Serum polar organic acids and sugars of children in Burkina Faso before malaria infection, LC-MS

Serum was taken from 5- to 12-year-old children in a malaria-endemic part of Burkina Faso at enrolment, when they were free of Plasmodium falciparum infection. This part of the untargeted platform covers small polar compounds, including sugars, sugar acids, organic acids and central carbon metabolites.

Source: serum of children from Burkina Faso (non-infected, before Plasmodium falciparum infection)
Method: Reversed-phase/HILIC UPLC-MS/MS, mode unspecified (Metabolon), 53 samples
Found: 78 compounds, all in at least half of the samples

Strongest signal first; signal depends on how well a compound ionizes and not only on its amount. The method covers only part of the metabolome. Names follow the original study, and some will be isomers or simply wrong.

Lactic acid
Glucose
Threonic acid
Erythronic acid (tentative)
Glyceric acid
2-Oxoglutaric acid
Succinic acid
2-Hydroxyisovaleric acid
2-Hydroxybutyric acid or 2-Hydroxyisobutyric acid
Fructose
Xanthine
myo-Inositol
N-Acetylserine
Ribulonic acid or Xylulonic acid or Lyxonic acid (tentative)
N-Acetylalanine
Pyruvic acid
Methylmalonic acid
Ribonic acid
3-Hydroxy-3-methylglutaric acid
Arabonic acid or Xylonic acid
3-Hydroxybutyric acid
Gluconic acid
2,3-Dihydroxybutyric acid
Ethylmalonic acid
3-Hydroxyisobutyric acid
Mannose
Glucuronic acid
3,4-Dihydroxybutyric acid
Gulonic acid (tentative)
Mannonic acid (tentative)
Fumaric acid
alpha-Ketoglutaramate (tentative)
Orotic acid
LPA 20:4
Maleic acid
Allantoin
Salicylic acid
Mannitol or Sorbitol
2-Keto-3-deoxygluconic acid
Arabitol or Xylitol
Quinic acid  detected in 50 of 53
Glutaric acid
Dihydroorotic acid
LPA 18:2 (tentative)  detected in 52 of 53
3-Hydroxyadipic acid (tentative)
Ribose  detected in 51 of 53
Erythritol
Orotidine
2-Hydroxyphenylacetic acid  detected in 49 of 53
3-Methylglutaconic acid
Galactonic acid  detected in 51 of 53
Maltose
Methylsuccinic acid
Phenylpyruvic acid
Arabinose  detected in 51 of 53
2-Hydroxyheptanoic acid (tentative)
2-Isopropylmalic acid  detected in 52 of 53
Gentisic acid
Salicyluric acid  detected in 52 of 53
2,3-Dihydroxyisovaleric acid
Ribitol
Sebacic acid
LPA 18:1
Suberic acid
Hydantoin-5-propionic acid  detected in 52 of 53
3-Hydroxysebacic acid  detected in 52 of 53
2-Oxobutyric acid  detected in 33 of 53
LPA 16:0  detected in 49 of 53
Xylose  detected in 51 of 53
Uracil  detected in 46 of 53
Cysteic acid  detected in 50 of 53
FA 7:1;DC (tentative)  detected in 31 of 53
Glycerophosphoglycerol
Homocitrulline  detected in 48 of 53
Perfluorooctanesulfonic acid  detected in 45 of 53
1-Methyluric acid  detected in 41 of 53
3-Methyladipic acid  detected in 28 of 53
Pimelic acid  detected in 28 of 53

Lactic acid and glucose lead the list, followed by threonic acid, a breakdown product of vitamin C, and erythronic acid. Citric acid cycle intermediates such as 2-oxoglutarate, succinate and fumarate are present, as is the industrial pollutant perfluorooctanesulfonic acid.